# Fgf2, Fibroblast growth factor 2 in Rattus norvegicus [P13109]

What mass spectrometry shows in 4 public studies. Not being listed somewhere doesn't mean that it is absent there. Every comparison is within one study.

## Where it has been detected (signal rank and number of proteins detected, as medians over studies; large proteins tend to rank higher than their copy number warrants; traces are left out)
* cerebellar white matter; no. 850 of 4900 (1 study)
* cerebellum molecular layer; no. 1000 of 5100 (1 study)
* glomerulus; no. 3400 of 6200 (1 study)

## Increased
* NHE6 knockout vs wild type — hippocampus of 8.5-month-old male rats — 1.4-fold (n=7)

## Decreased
* angiotumoroid (tumor cells plus microvascular fragments) vs microvascular fragment spheroid — angiotumoroids of primary rat breast tumor cells co-cultured with adipose-derived microvascular fragments in low-attachment culture vs spheroids of rat adipose-derived microvascular fragments grown in low-attachment culture — 2-fold (n=4)